## Saccharomyces cerevisiae NHP10 (Non-histone protein 10) [Q03435]

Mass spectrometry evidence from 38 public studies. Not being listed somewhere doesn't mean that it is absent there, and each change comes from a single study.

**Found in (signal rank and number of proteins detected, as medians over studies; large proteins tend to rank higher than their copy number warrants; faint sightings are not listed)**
- cultured cells | no. 2000 of 3700 (33 studies, middle half 1700 to 2400)

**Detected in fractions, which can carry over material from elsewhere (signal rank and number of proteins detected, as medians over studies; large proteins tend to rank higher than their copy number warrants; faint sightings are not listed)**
- cultured cells, chromatin | no. 680 of 4300 (2 studies, 500 to 850)
- cultured cells, nucleus | no. 610 of 3400 (2 studies, 420 to 800)

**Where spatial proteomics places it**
- nucleus | yeast cells

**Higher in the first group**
- Hsf1 depletion with Msn2/Msn4 deletion vs wild type, at 37 °C for 60 min [Saccharomyces cerevisiae cells]: 2.3x (n=3)

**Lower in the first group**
- 37 °C for 30 min then recovery at 25 °C vs 25 °C [soluble fraction of Saccharomyces cerevisiae cultures]: 3x (n=3)
- nitrogen limitation (C/N 50) vs carbon limitation [Saccharomyces cerevisiae chemostat cultures at dilution rate 0.2 per hour]: 1.3x (n=2)
- Zeocin vs untreated, in wild-type cells [chromatin fraction of alpha-factor G1-arrested Saccharomyces cerevisiae cells]: 3.5x (n=3)